# Endocannabinoids and related lipids in trachea of control rhesus monkeys

Trachea from healthy control rhesus monkeys in a study of inhaled statins was analysed for endocannabinoid-type lipids by targeted LC-MS/MS. Monoacylglycerols such as 2-arachidonoylglycerol and N-acylethanolamines such as anandamide are lipid messengers that act on cannabinoid receptors or related targets.

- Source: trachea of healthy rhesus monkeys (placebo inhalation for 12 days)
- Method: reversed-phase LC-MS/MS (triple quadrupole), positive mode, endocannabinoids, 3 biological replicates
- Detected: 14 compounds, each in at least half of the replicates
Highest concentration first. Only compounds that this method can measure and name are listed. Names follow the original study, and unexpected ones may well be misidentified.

MG 18:1; MG 18:2; MG 20:4; Phenylethylamine; NAE 18:0; NAE 18:1; NAE 18:2; NAE 22:6; NAE 20:4; NAE 22:4; NAE 20:3; NAGly 18:1; PGF2a-EA; NAE 18:3.

Monoacylglycerols lead, with MG 18:1 highest. The trace amine phenylethylamine and NAE 18:0 follow at similar levels, well above the other N-acylethanolamines.